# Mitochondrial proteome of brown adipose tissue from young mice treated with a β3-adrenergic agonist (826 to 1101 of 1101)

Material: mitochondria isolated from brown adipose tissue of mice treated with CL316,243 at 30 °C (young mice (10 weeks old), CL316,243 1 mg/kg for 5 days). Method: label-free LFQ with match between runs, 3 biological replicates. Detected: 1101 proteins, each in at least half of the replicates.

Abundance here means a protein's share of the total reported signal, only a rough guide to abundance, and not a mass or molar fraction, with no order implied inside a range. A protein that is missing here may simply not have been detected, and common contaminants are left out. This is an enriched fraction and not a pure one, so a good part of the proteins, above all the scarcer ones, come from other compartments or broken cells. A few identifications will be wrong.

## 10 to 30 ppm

| gene | description | annotated in |
| --- | --- | --- |
| Acsl6 | Long-chain-fatty-acid--CoA ligase 6 | mitochondrion and peroxisome |
| Afg3l1 | Mitochondrial inner membrane m-AAA protease component AFG3L1 | mitochondrion |
| Aldh3a2 | Aldehyde dehydrogenase family 3 member A2 | membrane and microsome membrane |
| Apoa4 | Apolipoprotein A-IV | secreted |
| Arhgdia | Rho GDP-dissociation inhibitor 1 | cytoplasm |
| Aspn | Asporin | secreted and extracellular space |
| Atox1 | Copper transport protein ATOX1 |  |
| Atp5f1d | ATP synthase F(1) complex subunit delta, mitochondrial | mitochondrion |
| Atp6v0a1 | V-type proton ATPase 116 kDa subunit a 1 | cytoplasmic vesicle and clathrin-coated vesicle membrane |
| Atpaf1 | ATP synthase mitochondrial F1 complex assembly factor 1 | mitochondrion |
| B2m | Beta-2-microglobulin | secreted |
| Bola1 | BolA-like protein 1 | mitochondrion |
| Capza2 | F-actin-capping protein subunit alpha-2 |  |
| Cd47 | Leukocyte surface antigen CD47 | cell membrane |
| Cfl1 | Cofilin-1 | nucleus and cytoplasm |
| Chchd1 | Small ribosomal subunit protein mS37 | mitochondrion and nucleus |
| Chchd7 | Coiled-coil-helix-coiled-coil-helix domain-containing protein 7 | mitochondrion |
| Cmc1 | COX assembly mitochondrial protein homolog | mitochondrion |
| Cmc2 | COX assembly mitochondrial protein 2 homolog | mitochondrion |
| Cnpy2 | Protein canopy homolog 2 | endoplasmic reticulum |
| Col15a1 | Collagen alpha-1(XV) chain | secreted and extracellular space |
| Col1a1 | Collagen alpha-1(I) chain | secreted and extracellular space |
| Col4a2 | Collagen alpha-2(IV) chain | secreted and extracellular space |
| Comt | Catechol O-methyltransferase | cytoplasm and cell membrane |
| Cox16 | Cytochrome c oxidase assembly protein COX16 homolog, mitochondrial | mitochondrion |
| Cpt1a | Carnitine O-palmitoyltransferase 1, liver isoform | mitochondrion |
| Crip2 | Cysteine-rich protein 2 |  |
| Cyb5r1 | NADH-cytochrome b5 reductase 1 | membrane |
| Ddo | D-aspartate oxidase | peroxisome and cytoplasm |
| Dnajc19 | Mitochondrial import inner membrane translocase subunit TIM14 | mitochondrion |
| Eef2 | Elongation factor 2 | cytoplasm and nucleus |
| Endog | Endonuclease G, mitochondrial | mitochondrion |
| Erlin2 | Erlin-2 | endoplasmic reticulum |
| Fhit | Bis(5'-adenosyl)-triphosphatase | cytoplasm and nucleus |
| Fis1 | Mitochondrial fission 1 protein | mitochondrion and peroxisome |
| G6pdx/G6pd2 | Glucose-6-phosphate 1-dehydrogenase X | cytoplasm and cytosol |
| Gaa | Lysosomal alpha-glucosidase | lysosome |
| Gadd45gip1 | Large ribosomal subunit protein mL64 | mitochondrion and nucleus |
| Gdi2 | Rab GDP dissociation inhibitor beta | cytoplasm and membrane |
| Gnpat | Dihydroxyacetone phosphate acyltransferase | peroxisome |
| Gns | N-acetylglucosamine-6-sulfatase | lysosome |
| Gsn | Gelsolin | cytoplasm and cytoskeleton |
| Hagh | Hydroxyacylglutathione hydrolase, mitochondrial | mitochondrion and cytoplasm |
| Hdhd5 | Haloacid dehalogenase-like hydrolase domain-containing 5 |  |
| Hmox2 | Heme oxygenase 2 | microsome membrane and endoplasmic reticulum |
| Hras/Nras | GTPase HRas | cell membrane and Golgi |
| Hsp90aa1 | Heat shock protein HSP 90-alpha | nucleus and cytoplasm |
| Ide | Insulin-degrading enzyme | cytoplasm and cytosol |
| Isoc2b | Isochorismatase domain-containing protein 2B | cytoplasm and nucleus |
| Itpr2 | Inositol 1,4,5-trisphosphate-gated calcium channel ITPR2 | endoplasmic reticulum and cytoplasmic vesicle |
| Lman1 | Protein ERGIC-53 | endoplasmic reticulum and Golgi |
| Lmnb2 | Lamin-B2 | nucleus |
| Lyplal1 | Lysophospholipase-like protein 1 | cytoplasm and cytosol |
| Lyrm4 | LYR motif-containing protein 4 | mitochondrion and nucleus |
| Mfn1 | Mitofusin-1 | mitochondrion |
| Mfsd8 | Major facilitator superfamily domain-containing protein 8 | endosome membrane and lysosome |
| Mix23 | Protein MIX23 |  |
| Mpv17 | Mitochondrial inner membrane protein Mpv17 | mitochondrion |
| Mrpl20 | Large ribosomal subunit protein bL20m | mitochondrion |
| Mrpl24 | Large ribosomal subunit protein uL24m | mitochondrion |
| Mrpl38 | Large ribosomal subunit protein mL38 | mitochondrion |
| Mrpl58 | Large ribosomal subunit protein mL62 | mitochondrion |
| Mrps11 | Small ribosomal subunit protein uS11m | mitochondrion |
| Mrps14 | Small ribosomal subunit protein uS14m | mitochondrion |
| Mrps25 | Small ribosomal subunit protein mS25 | mitochondrion |
| Mrps26 | Small ribosomal subunit protein mS26 | mitochondrion |
| Mrps5 | Small ribosomal subunit protein uS5m | mitochondrion |
| Mrs2 | Magnesium transporter MRS2 homolog, mitochondrial | mitochondrion |
| Myl1 | Myosin light chain 1/3, skeletal muscle isoform |  |
| Naga | Alpha-N-acetylgalactosaminidase | lysosome |
| Ndufaf6 | NADH dehydrogenase (ubiquinone) complex I, assembly factor 6 | mitochondrion |
| Nipsnap3b | Protein NipSnap homolog 3B | cytoplasm and cytosol |
| Nit1 | Deaminated glutathione amidase | mitochondrion and cytoplasm |
| Nrp1 | Neuropilin-1 | mitochondrion and cell membrane |
| Nucb1 | Nucleobindin-1 | Golgi and cytoplasm |
| Nudt19 | Acyl-coenzyme A diphosphatase NUDT19 | peroxisome |
| Nudt8 | Mitochondrial coenzyme A diphosphatase NUDT8 | mitochondrion |
| Opa3 | Optic atrophy 3 protein homolog | mitochondrion |
| Pex3 | Peroxisomal biogenesis factor 3 | peroxisome |
| Pgrmc2 | Membrane-associated progesterone receptor component 2 | membrane and nucleus |
| Prxl2b | Prostamide/prostaglandin F synthase | cytoplasm and cytosol |
| Ptcd2 | Pentatricopeptide repeat-containing protein 2, mitochondrial | mitochondrion |
| Pycr2 | Pyrroline-5-carboxylate reductase 2 | cytoplasm and mitochondrion |
| Pygl | Glycogen phosphorylase, liver form | cytoplasm and cytosol |
| Rab21 | Ras-related protein Rab-21 | endoplasmic reticulum and Golgi |
| Rab2a/Rab2b | Ras-related protein Rab-2A | endoplasmic reticulum and melanosome |
| Rdh14 | Retinol dehydrogenase 14 |  |
| Rpl10/Rpl10l | Large ribosomal subunit protein uL16 | cytoplasm |
| Rpl11 | Large ribosomal subunit protein uL5 | nucleus and nucleolus |
| Rpl12 | Large ribosomal subunit protein uL11 | cytoplasm |
| Rpl17 | Large ribosomal subunit protein uL22 | cytoplasm |
| Rpl21 | Large ribosomal subunit protein eL21 | cytoplasm and cytosol |
| Rpl22 | Large ribosomal subunit protein eL22 | cytoplasm |
| Rpl27a | Large ribosomal subunit protein uL15 | cytoplasm |
| Rpl30 | Large ribosomal subunit protein eL30 | cytoplasm |
| Rpl4 | Large ribosomal subunit protein uL4 | cytoplasm |
| Rpl7 | Large ribosomal subunit protein uL30 | cytoplasm |
| Rpl7a | Large ribosomal subunit protein eL8 | cytoplasm |
| Rps4x | Small ribosomal subunit protein eS4 | cytoplasm and nucleus |
| Rras | Ras-related protein R-Ras | cell membrane |
| Rtn3 | Reticulon-3 | endoplasmic reticulum and Golgi |
| S100a10 | Protein S100-A10 |  |
| Septin2 | Septin-2 | cytoplasm and cytoskeleton |
| Sgpl1 | Sphingosine-1-phosphate lyase 1 | endoplasmic reticulum |
| Sh3glb1 | Endophilin-B1 | cytoplasm and Golgi |
| Slc1a3 | Excitatory amino acid transporter 1 | cell membrane |
| Slc25a32 | Solute carrier family 25 member 32 | mitochondrion |
| Slc3a2 | Amino acid transporter heavy chain SLC3A2 | apical cell membrane and cell membrane |
| Sncg | Gamma-synuclein | cytoplasm and perinuclear region |
| Sorbs1 | Sorbin and SH3 domain-containing protein 1 | cell junction and adherens junction |
| Ssr4 | Translocon-associated protein subunit delta | endoplasmic reticulum |
| Stim1 | Stromal interaction molecule 1 | cell membrane and endoplasmic reticulum |
| Tars2 | Threonine--tRNA ligase, mitochondrial | mitochondrion |
| Tgm2 | Protein-glutamine gamma-glutamyltransferase 2 | cytoplasm and cytosol |
| Timm8b | Mitochondrial import inner membrane translocase subunit Tim8 B | mitochondrion |
| Tmco1 | Calcium load-activated calcium channel | endoplasmic reticulum and Golgi |
| Tmed4 | Transmembrane emp24 domain-containing protein 4 | endoplasmic reticulum |
| Tmem120a | Transmembrane protein 120A | cell membrane and nucleus |
| Tmem126b | Complex I assembly factor TMEM126B, mitochondrial | mitochondrion |
| Tmem14c | Transmembrane protein 14C | mitochondrion |
| Tmem43 | Transmembrane protein 43 | endoplasmic reticulum and nucleus |
| Tpm1 | Tropomyosin alpha-1 chain | cytoplasm and cytoskeleton |
| Trnt1 | CCA tRNA nucleotidyltransferase 1, mitochondrial | mitochondrion and cytoplasm |
| Uqcc3 | Ubiquinol-cytochrome-c reductase complex assembly factor 3 | mitochondrion |
| Vat1 | Synaptic vesicle membrane protein VAT-1 homolog | cytoplasm and mitochondrion |
| Ywhab | 14-3-3 protein beta/alpha | cytoplasm and melanosome |

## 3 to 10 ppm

| symbol | protein name | annotated in |
| --- | --- | --- |
| Aars2 | Alanine--tRNA ligase, mitochondrial | mitochondrion |
| Abcb6 | ATP-binding cassette sub-family B member 6 | cell membrane and mitochondrion |
| Abhd16a | Phosphatidylserine lipase ABHD16A | membrane |
| Acox3 | Peroxisomal acyl-coenzyme A oxidase 3 | peroxisome |
| Add3 | Gamma-adducin | cytoplasm and cytoskeleton |
| Adipoq | Adiponectin | secreted |
| Akr1a1 | Aldo-keto reductase family 1 member A1 | cytoplasm and cytosol |
| Anpep | Aminopeptidase N | cell membrane |
| Anxa1 | Annexin A1 | nucleus and cytoplasm |
| Ap2m1 | AP-2 complex subunit mu | cell membrane and membrane |
| Armc10 | Armadillo repeat-containing protein 10 | endoplasmic reticulum and mitochondrion |
| Arpc1b | Actin-related protein 2/3 complex subunit 1B | cytoplasm and cytoskeleton |
| Arpc4 | Actin-related protein 2/3 complex subunit 4 | cytoplasm and cytoskeleton |
| Asph | Aspartyl/asparaginyl beta-hydroxylase | endoplasmic reticulum and sarcoplasmic reticulum membrane |
| Atp1b1 | Sodium/potassium-transporting ATPase subunit beta-1 | cell membrane and apical cell membrane |
| Atp6v1f | V-type proton ATPase subunit F | cytoplasmic vesicle and secretory vesicle |
| Banf1 | Barrier-to-autointegration factor | nucleus and chromosome |
| Bnip3 | BCL2/adenovirus E1B 19 kDa protein-interacting protein 3 | mitochondrion |
| Card19 | Caspase recruitment domain-containing protein 19 | endoplasmic reticulum and mitochondrion |
| Cars2 | Probable cysteine--tRNA ligase, mitochondrial | mitochondrion |
| Cdc42 | Cell division control protein 42 homolog | cell membrane and midbody |
| Cdh2 | Cadherin-2 | cell membrane and sarcolemma |
| Ckap4 | Cytoskeleton-associated protein 4 | endoplasmic reticulum and cell membrane |
| Clic5 | Chloride intracellular channel protein 5 | Golgi and cytoplasm |
| Clpb | Mitochondrial disaggregase | mitochondrion |
| Crot | Peroxisomal carnitine O-octanoyltransferase | peroxisome |
| Dlg1 | Disks large homolog 1 | cell membrane and basolateral cell membrane |
| Dmac2l | ATP synthase subunit s, mitochondrial | mitochondrion |
| Dnajc5 | DnaJ homolog subfamily C member 5 | cytoplasm and cytosol |
| Dnm2 | Dynamin-2 | cytoplasm and cytoskeleton |
| Dysf | Dysferlin | cell membrane and sarcolemma |
| Entpd5 | Ectonucleoside triphosphate diphosphohydrolase 5 | endoplasmic reticulum and secreted |
| Epb41l1 | Band 4.1-like protein 1 | cytoplasm and cytoskeleton |
| Epb42 | Protein 4.2 | cell membrane and cytoplasm |
| Ermp1 | Endoplasmic reticulum metallopeptidase 1 | endoplasmic reticulum |
| Erp29 | Endoplasmic reticulum resident protein 29 | endoplasmic reticulum and melanosome |
| Esyt2 | Extended synaptotagmin-2 | cell membrane and endoplasmic reticulum |
| Fabp3 | Fatty acid-binding protein, heart | cytoplasm |
| Fabp5 | Fatty acid-binding protein 5 | cytoplasm and nucleus |
| Faf2 | FAS-associated factor 2 | cytoplasm and lipid droplet |
| Fam234a | Protein FAM234A | membrane |
| Fastkd2 | FAST kinase domain-containing protein 2, mitochondrial | mitochondrion |
| Fdx1 | Adrenodoxin, mitochondrial | mitochondrion |
| Fkbp8 | Peptidyl-prolyl cis-trans isomerase FKBP8 | mitochondrion |
| Flna | Filamin-A | cytoplasm and cell cortex |
| Fmc1 | Protein FMC1 homolog | mitochondrion |
| Fsip2 | Fibrous sheath-interacting protein 2 |  |
| Gja1 | Gap junction alpha-1 protein | cell membrane and cell junction |
| Glrx2 | Glutaredoxin-2, mitochondrial | mitochondrion and nucleus |
| Gls | Glutaminase kidney isoform, mitochondrial | mitochondrion and cytoplasm |
| H1-2 | Histone H1.2 | nucleus and chromosome |
| H1-5 | Histone H1.5 | nucleus and chromosome |
| Hddc2 | 5'-deoxynucleotidase HDDC2 |  |
| Hmgb2 | High mobility group protein B2 | nucleus and chromosome |
| Hsdl1 | Inactive hydroxysteroid dehydrogenase-like protein 1 | mitochondrion |
| Htatip2 | Protein HTATIP2 | cytoplasm |
| Iah1 | Isoamyl acetate-hydrolyzing esterase 1 homolog |  |
| Ighg1 | Ig gamma-1 chain C region secreted form | secreted |
| Irak4 | Interleukin-1 receptor-associated kinase 4 | cytoplasm |
| Itga7 | Integrin alpha-7 | membrane |
| Itgam | Integrin alpha-M | cell membrane and membrane raft |
| Kctd12 | BTB/POZ domain-containing protein KCTD12 | presynaptic cell membrane and postsynaptic cell membrane |
| Lactb2 | Endoribonuclease LACTB2 | mitochondrion |
| Lgmn | Legumain | lysosome |
| Lias | Lipoyl synthase, mitochondrial | mitochondrion |
| Lin7c/Lin7a | Protein lin-7 homolog C | cell membrane and basolateral cell membrane |
| Lrpap1 | Alpha-2-macroglobulin receptor-associated protein | rough endoplasmic reticulum lumen and endoplasmic reticulum |
| Manf | Mesencephalic astrocyte-derived neurotrophic factor | secreted and endoplasmic reticulum |
| Me1 | NADP-dependent malic enzyme | cytoplasm |
| Mmgt1 | ER membrane protein complex subunit 5 | endoplasmic reticulum and Golgi |
| Mrc1 | Macrophage mannose receptor 1 | endosome membrane and cell membrane |
| Mrpl18 | Large ribosomal subunit protein uL18m | mitochondrion |
| Mtif3 | Translation initiation factor IF-3, mitochondrial | mitochondrion |
| Myh10 | Myosin-10 | cell projection and lamellipodium |
| Napa | Alpha-soluble NSF attachment protein | cell membrane |
| Ndrg2 | Protein NDRG2 | cytoplasm and perinuclear region |
| Ngp | Neutrophilic granule protein | secreted and cytoplasmic granule |
| Nsf | Vesicle-fusing ATPase | cytoplasm |
| Nudt12 | NAD-capped RNA hydrolase NUDT12 | cytoplasm and peroxisome |
| Nudt2 | Bis(5'-nucleosyl)-tetraphosphatase [asymmetrical] |  |
| Nudt6 | Nucleoside diphosphate-linked moiety X motif 6 | cytoplasm and nucleus |
| Pdpr | Pyruvate dehydrogenase phosphatase regulatory subunit, mitochondrial | mitochondrion |
| Pebp1 | Phosphatidylethanolamine-binding protein 1 | cytoplasm |
| Pet100 | Protein PET100 homolog, mitochondrial | membrane and mitochondrion |
| Pfn1 | Profilin-1 | cytoplasm and cytoskeleton |
| Pgm1 | Phosphoglucomutase-1 | cytoplasm |
| Pgrmc1 | Membrane-associated progesterone receptor component 1 | microsome membrane and endoplasmic reticulum |
| Pm20d1 | N-fatty-acyl-amino acid synthase/hydrolase PM20D1 | secreted |
| Ppa1 | Inorganic pyrophosphatase | cytoplasm |
| Rab18 | Ras-related protein Rab-18 | endoplasmic reticulum and Golgi |
| Rab1a | Ras-related protein Rab-1A | Golgi and endoplasmic reticulum |
| Rab8a | Ras-related protein Rab-8A | cell membrane and Golgi |
| Rars2 | Probable arginine--tRNA ligase, mitochondrial | mitochondrion |
| Rdx | Radixin | cell membrane and cytoplasm |
| Rexo2 | Oligoribonuclease, mitochondrial | mitochondrion and cytoplasm |
| Romo1 | Reactive oxygen species modulator 1 | mitochondrion |
| Rpl13a | Large ribosomal subunit protein uL13 | cytoplasm |
| Rpl14 | Large ribosomal subunit protein eL14 | cytoplasm |
| Rpl15 | Large ribosomal subunit protein eL15 | cytoplasm |
| Rpl27 | Large ribosomal subunit protein eL27 | cytoplasm and cytosol |
| Rpl32 | Large ribosomal subunit protein eL32 | cytoplasm |
| Rpl8 | Large ribosomal subunit protein uL2 | cytoplasm |
| Rps13 | Small ribosomal subunit protein uS15 | cytoplasm and nucleus |
| Rps28 | Small ribosomal subunit protein eS28 | cytoplasm and cytosol |
| Scfd1 | Sec1 family domain-containing protein 1 | cytoplasm and endoplasmic reticulum |
| Scpep1 | Retinoid-inducible serine carboxypeptidase | secreted |
| Septin7 | Septin-7 | cytoplasm and chromosome |
| Septin9 | Septin-9 | cytoplasm and cytoskeleton |
| Serpina3k/Serpina3m | Serine protease inhibitor A3K | secreted |
| Sfpq | Splicing factor, proline- and glutamine-rich | nucleus and cytoplasm |
| Slc25a26 | Mitochondrial S-adenosylmethionine carrier protein | mitochondrion |
| Snd1 | Staphylococcal nuclease domain-containing protein 1 | cytoplasm and nucleus |
| Spr | Sepiapterin reductase | cytoplasm |
| Stx12 | Syntaxin-12 | endosome membrane and Golgi |
| Stx4 | Syntaxin-4 | cell membrane and cell projection |
| Tefm | Transcription elongation factor, mitochondrial | mitochondrion |
| Thrsp | Thyroid hormone-inducible hepatic protein | nucleus and cytoplasm |
| Tln2 | Talin-2 | cytoplasm and cell junction |
| Tmed5 | Transmembrane emp24 domain-containing protein 5 | endoplasmic reticulum and Golgi |
| Tor1aip1 | Torsin-1A-interacting protein 1 | nucleus |
| Tpt1 | Translationally-controlled tumor protein | cytoplasm |
| Trmt10c | tRNA methyltransferase 10 homolog C | mitochondrion |
| Trmu | Mitochondrial tRNA-specific 2-thiouridylase 1 | mitochondrion |
| Tubb5 | Tubulin beta-5 chain | cytoplasm and cytoskeleton |
| Wdr1 | WD repeat-containing protein 1 | cytoplasm and cytoskeleton |
| Ywhaz | 14-3-3 protein zeta/delta | cytoplasm and melanosome |

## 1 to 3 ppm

| gene | description | annotated in |
| --- | --- | --- |
| Agpat1 | 1-acyl-sn-glycerol-3-phosphate acyltransferase alpha | endoplasmic reticulum |
| Cap1 | Adenylyl cyclase-associated protein 1 | cell membrane |
| Cfd | Complement factor D | secreted |
| Col4a1 | Collagen alpha-1(IV) chain | secreted and extracellular space |
| Cox7b | Cytochrome c oxidase subunit 7B, mitochondrial | mitochondrion |
| Dars2 | Aspartate--tRNA ligase, mitochondrial | mitochondrion |
| Dnajc4 | DnaJ homolog subfamily C member 4 | membrane |
| Dtymk | Thymidylate kinase |  |
| Fam136a | Protein FAM136A |  |
| Foxred1 | FAD-dependent oxidoreductase domain-containing protein 1 | mitochondrion |
| Fundc1 | FUN14 domain-containing protein 1 | mitochondrion |
| Gbe1 | 1,4-alpha-glucan-branching enzyme |  |
| Gfer | FAD-linked sulfhydryl oxidase ALR | mitochondrion |
| Naaa | N-acylethanolamine-hydrolyzing acid amidase | lysosome and membrane |
| Pxmp4 | Peroxisomal membrane protein 4 | peroxisome |
| Rab9a | Ras-related protein Rab-9A | cell membrane and endoplasmic reticulum |
| Retsat | All-trans-retinol 13,14-reductase | endoplasmic reticulum |
| Rpl19 | Large ribosomal subunit protein eL19 | cytoplasm |
| Septin8 | Septin-8 | cytoplasm and cytoskeleton |
| Serbp1 | SERPINE1 mRNA-binding protein 1 | cytoplasm and nucleus |
| Tapbp | Tapasin | endoplasmic reticulum |
| Tmem177 | Transmembrane protein 177 | mitochondrion |

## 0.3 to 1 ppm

| gene | protein name | annotated in |
| --- | --- | --- |
| Fth1 | Ferritin heavy chain | cytoplasm and cytoplasmic vesicle |

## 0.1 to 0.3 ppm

| symbol | protein name | annotated in |
| --- | --- | --- |
| Marcks | Myristoylated alanine-rich C-kinase substrate | cell membrane and cytoplasm |